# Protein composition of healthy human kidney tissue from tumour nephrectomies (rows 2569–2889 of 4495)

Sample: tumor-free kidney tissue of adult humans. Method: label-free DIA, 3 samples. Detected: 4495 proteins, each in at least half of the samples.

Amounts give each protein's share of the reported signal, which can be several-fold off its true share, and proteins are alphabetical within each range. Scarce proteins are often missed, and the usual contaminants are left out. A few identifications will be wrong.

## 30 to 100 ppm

| Gene | Protein id | Protein |
| --- | --- | --- |
| AAAS | Q9NRG9 | Aladin |
| AARS2 | Q5JTZ9 | Alanine--tRNA ligase, mitochondrial |
| AASDHPPT | Q9NRN7 | L-aminoadipate-semialdehyde dehydrogenase-phosphopantetheinyl transferase |
| ACOT8 | O14734 | Acyl-coenzyme A thioesterase 8 |
| ACSL3 | O95573 | Fatty acid CoA ligase Acsl3 |
| AIG1 | Q9NVV5 | Androgen-induced gene 1 protein |
| AIP | O00170 | AH receptor-interacting protein |
| ALG13 | Q9NP73 | UDP-N-acetylglucosamine transferase subunit ALG13 |
| AMFR | Q9UKV5 | E3 ubiquitin-protein ligase AMFR |
| ANO6 | Q4KMQ2 | Anoctamin-6 |
| ARHGAP24 | Q8N264 | Rho GTPase-activating protein 24 |
| ARHGEF12 | Q9NZN5 | Rho guanine nucleotide exchange factor 12 |
| ARPIN | Q7Z6K5 | Arpin |
| ASAP2 | O43150 | Arf-GAP with SH3 domain, ANK repeat and PH domain-containing protein 2 |
| BCAP29 | Q9UHQ4 | B-cell receptor-associated protein 29 |
| BCL2L1 | Q07817 | Bcl-2-like protein 1 |
| BPGM | P07738 | Bisphosphoglycerate mutase |
| BZW2 | Q9Y6E2 | eIF5-mimic protein 1 |
| C1RL | Q9NZP8 | Complement C1r subcomponent-like protein |
| CADM1 | Q9BY67 | Cell adhesion molecule 1 |
| CBX5 | P45973 | Chromobox protein homolog 5 |
| CD93 | Q9NPY3 | Complement component C1q receptor |
| CIAO2A | Q9H5X1 | Cytosolic iron-sulfur assembly component 2A |
| CLIC2 | O15247 | Chloride intracellular channel protein 2 |
| CLRN3 | Q8NCR9 | Clarin-3 |
| CNRIP1 | Q96F85 | CB1 cannabinoid receptor-interacting protein 1 |
| COG4 | Q9H9E3 | Conserved oligomeric Golgi complex subunit 4 |
| COG5 | Q9UP83 | Conserved oligomeric Golgi complex subunit 5 |
| COQ7 | Q99807 | NADPH-dependent 3-demethoxyubiquinone 3-hydroxylase, mitochondrial |
| CORO2B | Q9UQ03 | Coronin-2B |
| CORO7 | P57737 | Coronin-7 |
| COX6A1 | P12074 | Cytochrome c oxidase subunit 6A1, mitochondrial |
| CPN2 | P22792 | Carboxypeptidase N subunit 2 |
| CPSF1 | Q10570 | Cleavage and polyadenylation specificity factor subunit 1 |
| CPSF6 | Q16630 | Cleavage and polyadenylation specificity factor subunit 6 |
| CSNK1A1 | P48729 | Casein kinase I isoform alpha |
| CTPS1 | P17812 | CTP synthase 1 |
| CYFIP1 | Q7L576 | Cytoplasmic FMR1-interacting protein 1 |
| CYFIP2 | Q96F07 | Cytoplasmic FMR1-interacting protein 2 |
| CYRIB | Q9NUQ9 | CYFIP-related Rac1 interactor B |
| CZIB | Q9NWV4 | CXXC motif containing zinc binding protein |
| DCAF8 | Q5TAQ9 | DDB1- and CUL4-associated factor 8 |
| DERA | Q9Y315 | Deoxyribose-phosphate aldolase |
| DGUOK | Q16854 | Deoxyguanosine kinase, mitochondrial |
| DNAJC10 | Q8IXB1 | DnaJ homolog subfamily C member 10 |
| EBP | Q15125 | 3-beta-hydroxysteroid-Delta(8),Delta(7)-isomerase |
| ECM1 | Q16610 | Extracellular matrix protein 1 |
| EIPR1 | Q53HC9 | EARP and GARP complex-interacting protein 1 |
| EPS15 | P42566 | Epidermal growth factor receptor substrate 15 |
| ERBB2 | P04626 | Receptor tyrosine-protein kinase erbB-2 |
| EXOC4 | Q96A65 | Exocyst complex component 4 |
| EXOC5 | O00471 | Exocyst complex component 5 |
| F10 | P00742 | Coagulation factor X |
| FAF1 | Q9UNN5 | FAS-associated factor 1 |
| FAF2 | Q96CS3 | FAS-associated factor 2 |
| FASTKD5 | Q7L8L6 | FAST kinase domain-containing protein 5, mitochondrial |
| FKBP2 | P26885 | Peptidyl-prolyl cis-trans isomerase FKBP2 |
| FKBP8 | Q14318 | Peptidyl-prolyl cis-trans isomerase FKBP8 |
| FREM1 | Q5H8C1 | FRAS1-related extracellular matrix protein 1 |
| GATB | O75879 | Glutamyl-tRNA(Gln) amidotransferase subunit B, mitochondrial |
| GCA | P28676 | Grancalcin |
| GLUL | P15104 | Glutamine synthetase |
| GMFG | O60234 | Glia maturation factor gamma |
| GOSR1 | O95249 | Golgi SNAP receptor complex member 1 |
| GPD2 | P43304 | Glycerol-3-phosphate dehydrogenase, mitochondrial |
| GPS1 | Q13098 | COP9 signalosome complex subunit 1 |
| GYS1 | P13807 | Glycogen [starch] synthase, muscle |
| H1-1 | Q02539 | Histone H1.1 |
| H1-5 | P16401 | Histone H1.5 |
| HABP4 | Q5JVS0 | Intracellular hyaluronan-binding protein 4 |
| HACL1 | Q9UJ83 | 2-hydroxyacyl-CoA lyase 1 |
| HDGFL3 | Q9Y3E1 | Hepatoma-derived growth factor-related protein 3 |
| HIP1 | O00291 | Huntingtin-interacting protein 1 |
| HLA-DPB1 | P04440 | HLA class II histocompatibility antigen, DP beta 1 chain |
| HMGN4 | O00479 | High mobility group nucleosome-binding domain-containing protein 4 |
| HNRNPA1 | P09651 | Heterogeneous nuclear ribonucleoprotein A1 |
| HSDL1 | Q3SXM5 | Inactive hydroxysteroid dehydrogenase-like protein 1 |
| IFIT5 | Q13325 | Interferon-induced protein with tetratricopeptide repeats 5 |
| IGBP1 | P78318 | Immunoglobulin-binding protein 1 |
| ITM2B | Q9Y287 | Integral membrane protein 2B |
| ITSN2 | Q9NZM3 | Intersectin-2 |
| KANK2 | Q63ZY3 | KN motif and ankyrin repeat domain-containing protein 2 |
| KLKB1 | P03952 | Plasma kallikrein |
| LAMA2 | P24043 | Laminin subunit alpha-2 |
| LSS | P48449 | Lanosterol synthase |
| LUZP1 | Q86V48 | Leucine zipper protein 1 |
| M6PR | P20645 | Cation-dependent mannose-6-phosphate receptor |
| MAP2K1 | Q02750 | Dual specificity mitogen-activated protein kinase kinase 1 |
| METTL14 | Q9HCE5 | N(6)-adenosine-methyltransferase non-catalytic subunit METTL14 |
| MFN2 | O95140 | Mitofusin-2 |
| MGMT | P16455 | Methylated-DNA--protein-cysteine methyltransferase |
| MISP3 | Q96FF7 | Uncharacterized protein MISP3 |
| MOCS2 | O96007 | Molybdopterin synthase catalytic subunit |
| MPO | P05164 | Myeloperoxidase |
| MRPL2 | Q5T653 | Large ribosomal subunit protein uL2m |
| MRPS31 | Q92665 | Small ribosomal subunit protein mS31 |
| MSI2 | Q96DH6 | RNA-binding protein Musashi homolog 2 |
| MTA2 | O94776 | Metastasis-associated protein MTA2 |
| MTMR12 | Q9C0I1 | Myotubularin-related protein 12 |
| NADK2 | Q4G0N4 | NAD kinase 2, mitochondrial |
| NCBP1 | Q09161 | Nuclear cap-binding protein subunit 1 |
| NCEH1 | Q6PIU2 | Neutral cholesterol ester hydrolase 1 |
| NEK7 | Q8TDX7 | Serine/threonine-protein kinase Nek7 |
| NIF3L1 | Q9GZT8 | NIF3-like protein 1 |
| NRDC | O43847 | Nardilysin |
| NSDHL | Q15738 | Sterol-4-alpha-carboxylate 3-dehydrogenase, decarboxylating |
| NT5DC1 | Q5TFE4 | 5'-nucleotidase domain-containing protein 1 |
| NUDT16L1 | Q9BRJ7 | Tudor-interacting repair regulator protein |
| NUDT9 | Q9BW91 | ADP-ribose pyrophosphatase, mitochondrial |
| NUP98 | P52948 | Nuclear pore complex protein Nup98-Nup96 |
| OPTN | Q96CV9 | Optineurin |
| OXSM | Q9NWU1 | 3-oxoacyl-[acyl-carrier-protein] synthase, mitochondrial |
| PACS1 | Q6VY07 | Phosphofurin acidic cluster sorting protein 1 |
| PACSIN3 | Q9UKS6 | Protein kinase C and casein kinase substrate in neurons protein 3 |
| PATJ | Q8NI35 | InaD-like protein |
| PDGFRB | P09619 | Platelet-derived growth factor receptor beta |
| PDS5A | Q29RF7 | Sister chromatid cohesion protein PDS5 homolog A |
| PDS5B | Q9NTI5 | Sister chromatid cohesion protein PDS5 homolog B |
| PDXP | Q96GD0 | Chronophin |
| PISD | Q9UG56 | Phosphatidylserine decarboxylase proenzyme, mitochondrial |
| PLEKHO2 | Q8TD55 | Pleckstrin homology domain-containing family O member 2 |
| PLOD1 | Q02809 | Procollagen-lysine,2-oxoglutarate 5-dioxygenase 1 |
| PLXDC2 | Q6UX71 | Plexin domain-containing protein 2 |
| PPID | Q08752 | Peptidyl-prolyl cis-trans isomerase D |
| PPL | O60437 | Periplakin |
| PPP1R12C | Q9BZL4 | Protein phosphatase 1 regulatory subunit 12C |
| PPP2R5D | Q14738 | Serine/threonine-protein phosphatase 2A 56 kDa regulatory subunit delta isoform |
| PRKG1 | Q13976 | cGMP-dependent protein kinase 1 |
| PROCR | Q9UNN8 | Endothelial protein C receptor |
| PSIP1 | O75475 | PC4 and SFRS1-interacting protein |
| PTDSS2 | Q9BVG9 | Phosphatidylserine synthase 2 |
| RAB23 | Q9ULC3 | Ras-related protein Rab-23 |
| RAB25 | P57735 | Ras-related protein Rab-25 |
| RALA | P11233 | Ras-related protein Ral-A |
| RANGAP1 | P46060 | Ran GTPase-activating protein 1 |
| RBM26 | Q5T8P6 | RNA-binding protein 26 |
| RDH10 | Q8IZV5 | Retinol dehydrogenase 10 |
| RDH12 | Q96NR8 | Retinol dehydrogenase 12 |
| RMDN1 | Q96DB5 | Regulator of microtubule dynamics protein 1 |
| RMDN3 | Q96TC7 | Regulator of microtubule dynamics protein 3 |
| ROCK1 | Q13464 | Rho-associated protein kinase 1 |
| RPL26L1 | Q9UNX3 | Ribosomal protein uL24-like |
| RPL9 | P32969 | Large ribosomal subunit protein uL6 |
| RRAGA | Q7L523 | Ras-related GTP-binding protein A |
| RRM2B | Q7LG56 | Ribonucleoside-diphosphate reductase subunit M2 B |
| RTN4IP1 | Q8WWV3 | NAD(P)H oxidoreductase RTN4IP1, mitochondrial |
| SAP18 | O00422 | Histone deacetylase complex subunit SAP18 |
| SCYL1 | Q96KG9 | N-terminal kinase-like protein |
| SEC14L2 | O76054 | SEC14-like protein 2 |
| SEC62 | Q99442 | Translocation protein SEC62 |
| SEC63 | Q9UGP8 | Translocation protein SEC63 homolog |
| SEPTIN4 | O43236 | Septin-4 |
| SF3A2 | Q15428 | Splicing factor 3A subunit 2 |
| SGPL1 | O95470 | Sphingosine-1-phosphate lyase 1 |
| SLC2A1 | P11166 | Solute carrier family 2, facilitated glucose transporter member 1 |
| SLC43A2 | Q8N370 | Large neutral amino acids transporter small subunit 4 |
| SLC44A1 | Q8WWI5 | Choline transporter-like protein 1 |
| SLCO2A1 | Q92959 | Solute carrier organic anion transporter family member 2A1 |
| SLFN5 | Q08AF3 | Schlafen family member 5 |
| SLTM | Q9NWH9 | SAFB-like transcription modulator |
| SMAD2 | Q15796 | Mothers against decapentaplegic homolog 2 |
| SMAP1 | Q8IYB5 | Stromal membrane-associated protein 1 |
| SMARCA5 | O60264 | SWI/SNF-related matrix-associated actin-dependent regulator of chromatin subfamily A member 5 |
| SMTN | P53814 | Smoothelin |
| SNAP23 | O00161 | Synaptosomal-associated protein 23 |
| SNX30 | Q5VWJ9 | Sorting nexin-30 |
| SPAG7 | O75391 | Sperm-associated antigen 7 |
| SPG7 | Q9UQ90 | Mitochondrial inner membrane m-AAA protease component paraplegin |
| STAB1 | Q9NY15 | Stabilin-1 |
| STAMBP | O95630 | STAM-binding protein |
| STX8 | Q9UNK0 | Syntaxin-8 |
| SUPV3L1 | Q8IYB8 | ATP-dependent RNA helicase SUPV3L1, mitochondrial |
| TBC1D10A | Q9BXI6 | TBC1 domain family member 10A |
| TBC1D9B | Q66K14 | TBC1 domain family member 9B |
| TCOF1 | Q13428 | Treacle protein |
| TMED8 | Q6PL24 | Protein TMED8 |
| TMEM30A | Q9NV96 | Cell cycle control protein 50A |
| TRIM2 | Q9C040 | Tripartite motif-containing protein 2 |
| TRIOBP | Q9H2D6 | TRIO and F-actin-binding protein |
| TRMT61B | Q9BVS5 | tRNA (adenine(58)-N(1))-methyltransferase, mitochondrial |
| TXN2 | Q99757 | Thioredoxin, mitochondrial |
| U2SURP | O15042 | U2 snRNP-associated SURP motif-containing protein |
| UBA7 | P41226 | Ubiquitin-like modifier-activating enzyme 7 |
| UBAP2L | Q14157 | Ubiquitin-associated protein 2-like |
| UBE3C | Q15386 | Ubiquitin-protein ligase E3C |
| UBE4A | Q14139 | Ubiquitin conjugation factor E4 A |
| VARS2 | Q5ST30 | Valine--tRNA ligase, mitochondrial |
| VBP1 | P61758 | Prefoldin subunit 3 |
| VIPAS39 | Q9H9C1 | Spermatogenesis-defective protein 39 homolog |
| VPS13A | Q96RL7 | Intermembrane lipid transfer protein VPS13A |
| VPS18 | Q9P253 | Vacuolar protein sorting-associated protein 18 homolog |
| VPS45 | Q9NRW7 | Vacuolar protein sorting-associated protein 45 |
| WDFY1 | Q8IWB7 | WD repeat and FYVE domain-containing protein 1 |
| ZFR | Q96KR1 | Zinc finger RNA-binding protein |
| ZNRF2 | Q8NHG8 | E3 ubiquitin-protein ligase ZNRF2 |

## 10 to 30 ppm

| Gene | Accession | Protein name |
| --- | --- | --- |
| ACBD5 | Q5T8D3 | Acyl-CoA-binding domain-containing protein 5 |
| ACOX3 | O15254 | Peroxisomal acyl-coenzyme A oxidase 3 |
| ADGRG1 | Q9Y653 | Adhesion G-protein coupled receptor G1 |
| AGPAT5 | Q9NUQ2 | 1-acyl-sn-glycerol-3-phosphate acyltransferase epsilon |
| APLP2 | Q06481 | Amyloid beta precursor like protein 2 |
| APOC3 | P02656 | Apolipoprotein C-III |
| ARHGEF16 | Q5VV41 | Rho guanine nucleotide exchange factor 16 |
| ARSA | P15289 | Arylsulfatase A |
| ATAD3A | Q9NVI7 | ATPase family AAA domain-containing protein 3A |
| ATP11A | P98196 | Phospholipid-transporting ATPase IH |
| C2CD5 | Q86YS7 | C2 domain-containing protein 5 |
| C4B | P0C0L5 | Complement C4-B |
| CARM1 | Q86X55 | Histone-arginine methyltransferase CARM1 |
| CD109 | Q6YHK3 | CD109 antigen |
| CERT1 | Q9Y5P4 | Ceramide transfer protein |
| CLCN7 | P51798 | H(+)/Cl(-) exchange transporter 7 |
| CLIP1 | P30622 | CAP-Gly domain-containing linker protein 1 |
| CMTM4 | Q8IZR5 | CKLF-like MARVEL transmembrane domain-containing protein 4 |
| CMTR1 | Q8N1G2 | Cap-specific mRNA (nucleoside-2'-O-)-methyltransferase 1 |
| COCH | O43405 | Cochlin |
| COG7 | P83436 | Conserved oligomeric Golgi complex subunit 7 |
| COMMD10 | Q9Y6G5 | COMM domain-containing protein 10 |
| COQ6 | Q9Y2Z9 | Ubiquinone biosynthesis monooxygenase COQ6, mitochondrial |
| CREG1 | O75629 | Protein CREG1 |
| CTH | P32929 | Cystathionine gamma-lyase |
| CYGB | Q8WWM9 | Cytoglobin |
| DDX18 | Q9NVP1 | ATP-dependent RNA helicase DDX18 |
| DGLUCY | Q7Z3D6 | D-glutamate cyclase, mitochondrial |
| DMD | P11532 | Dystrophin |
| DNAJA1 | P31689 | DnaJ homolog subfamily A member 1 |
| DNAJC7 | Q99615 | DnaJ homolog subfamily C member 7 |
| EGFR | P00533 | Epidermal growth factor receptor |
| EIF2AK2 | P19525 | Interferon-induced, double-stranded RNA-activated protein kinase |
| EIF2B5 | Q13144 | Translation initiation factor eIF2B subunit epsilon |
| ELMOD2 | Q8IZ81 | ELMO domain-containing protein 2 |
| ELP3 | Q9H9T3 | Elongator complex protein 3 |
| ENO2 | P09104 | Gamma-enolase |
| ENOPH1 | Q9UHY7 | Enolase-phosphatase E1 |
| ENPP3 | O14638 | Ectonucleotide pyrophosphatase/phosphodiesterase family member 3 |
| EXOC7 | Q9UPT5 | Exocyst complex component 7 |
| EXOC8 | Q8IYI6 | Exocyst complex component 8 |
| FAM114A2 | Q9NRY5 | Protein FAM114A2 |
| FCHO2 | Q0JRZ9 | F-BAR domain only protein 2 |
| FLNC | Q14315 | Filamin-C |
| FNBP1L | Q5T0N5 | Formin-binding protein 1-like |
| GAPVD1 | Q14C86 | GTPase-activating protein and VPS9 domain-containing protein 1 |
| GCSH | P23434 | Glycine cleavage system H protein, mitochondrial |
| GFM2 | Q969S9 | Ribosome-releasing factor 2, mitochondrial |
| HMGB3 | O15347 | High mobility group protein B3 |
| HSPA12B | Q96MM6 | Heat shock 70 kDa protein 12B |
| HSPA14 | Q0VDF9 | Heat shock 70 kDa protein 14 |
| IGF2BP2 | Q9Y6M1 | Insulin-like growth factor 2 mRNA-binding protein 2 |
| IPO7 | O95373 | Importin-7 |
| ITCH | Q96J02 | E3 ubiquitin-protein ligase Itchy homolog |
| ITGB2 | P05107 | Integrin beta-2 |
| LARP7 | Q4G0J3 | La-related protein 7 |
| LHPP | Q9H008 | Phospholysine phosphohistidine inorganic pyrophosphate phosphatase |
| LNPEP | Q9UIQ6 | Leucyl-cystinyl aminopeptidase |
| LPCAT2 | Q7L5N7 | Lysophosphatidylcholine acyltransferase 2 |
| LSM14A | Q8ND56 | Protein LSM14 homolog A |
| ME3 | Q16798 | NADP-dependent malic enzyme, mitochondrial |
| MEAK7 | Q6P9B6 | MTOR-associated protein MEAK7 |
| MIA2 | Q96PC5 | Melanoma inhibitory activity protein 2 |
| MICU1 | Q9BPX6 | Calcium uptake protein 1, mitochondrial |
| MMRN2 | Q9H8L6 | Multimerin-2 |
| MOB2 | Q70IA6 | MOB kinase activator 2 |
| MPZL1 | O95297 | Myelin protein zero-like protein 1 |
| MRPL28 | Q13084 | Large ribosomal subunit protein bL28m |
| MRPL3 | P09001 | Large ribosomal subunit protein uL3m |
| MRPS10 | P82664 | Small ribosomal subunit protein uS10m |
| MTOR | P42345 | Serine/threonine-protein kinase mTOR |
| MTREX | P42285 | Exosome RNA helicase MTR4 |
| MUC13 | Q9H3R2 | Mucin-13 |
| NCK1 | P16333 | SH2/SH3 adapter protein NCK1 |
| NCOA5 | Q9HCD5 | Nuclear receptor coactivator 5 |
| NENF | Q9UMX5 | Neudesin |
| NEXN | Q0ZGT2 | Nexilin |
| NFKB1 | P19838 | Nuclear factor NF-kappa-B p105 subunit |
| NIBAN1 | Q9BZQ8 | Protein Niban 1 |
| NME7 | Q9Y5B8 | Nucleoside diphosphate kinase homolog 7 |
| NMI | Q13287 | N-myc-interactor |
| NMNAT1 | Q9HAN9 | Nicotinamide/nicotinic acid mononucleotide adenylyltransferase 1 |
| NOL7 | Q9UMY1 | U3 small nucleolar RNA-associated protein NOL7 |
| NRM | Q8IXM6 | Nurim |
| OSBPL1A | Q9BXW6 | Oxysterol-binding protein-related protein 1 |
| PDCD5 | O14737 | Programmed cell death protein 5 |
| PEX3 | P56589 | Peroxisomal biogenesis factor 3 |
| PFDN1 | O60925 | Prefoldin subunit 1 |
| PI4K2A | Q9BTU6 | Phosphatidylinositol 4-kinase type 2-alpha |
| PIK3R4 | Q99570 | Phosphoinositide 3-kinase regulatory subunit 4 |
| PIP4K2A | P48426 | Phosphatidylinositol 5-phosphate 4-kinase type-2 alpha |
| PKP2 | Q99959 | Plakophilin-2 |
| PLCB3 | Q01970 | 1-phosphatidylinositol 4,5-bisphosphate phosphodiesterase beta-3 |
| PRTN3 | P24158 | Myeloblastin |
| PRUNE1 | Q86TP1 | Exopolyphosphatase PRUNE1 |
| Q6ZSR9 | Q6ZSR9 | Uncharacterized protein FLJ45252 |
| RAB9A | P51151 | Ras-related protein Rab-9A |
| RANBP3 | Q9H6Z4 | Ran-binding protein 3 |
| RPS6KA3 | P51812 | Ribosomal protein S6 kinase alpha-3 |
| SGSH | P51688 | N-sulphoglucosamine sulphohydrolase |
| SHTN1 | A0MZ66 | Shootin-1 |
| SIGIRR | Q6IA17 | Single Ig IL-1-related receptor |
| SLC2A2 | P11168 | Solute carrier family 2, facilitated glucose transporter member 2 |
| SNRNP40 | Q96DI7 | U5 small nuclear ribonucleoprotein 40 kDa protein |
| SNTA1 | Q13424 | Alpha-1-syntrophin |
| SPG21 | Q9NZD8 | Maspardin |
| STIM1 | Q13586 | Stromal interaction molecule 1 |
| STON2 | Q8WXE9 | Stonin-2 |
| STXBP1 | P61764 | Syntaxin-binding protein 1 |
| SUMF2 | Q8NBJ7 | Inactive C-alpha-formylglycine-generating enzyme 2 |
| SUN1 | O94901 | SUN domain-containing protein 1 |
| SVIL | O95425 | Supervillin |
| TBC1D1 | Q86TI0 | TBC1 domain family member 1 |
| TIMM29 | Q9BSF4 | Mitochondrial import inner membrane translocase subunit Tim29 |
| TMED1 | Q13445 | Transmembrane emp24 domain-containing protein 1 |
| TMEM115 | Q12893 | Transmembrane protein 115 |
| TMEM119 | Q4V9L6 | Transmembrane protein 119 |
| TRIM21 | P19474 | E3 ubiquitin-protein ligase TRIM21 |
| TRIR | Q9BQ61 | Telomerase RNA component interacting RNase |
| TUBGCP2 | Q9BSJ2 | Gamma-tubulin complex component 2 |
| UBE3A | Q05086 | Ubiquitin-protein ligase E3A |
| UBL4A | P11441 | Ubiquitin-like protein 4A |
| UFSP2 | Q9NUQ7 | Ufm1-specific protease 2 |
| USP10 | Q14694 | Ubiquitin carboxyl-terminal hydrolase 10 |
| VAMP3 | Q15836 | Vesicle-associated membrane protein 3 |
| XPC | Q01831 | DNA repair protein complementing XP-C cells |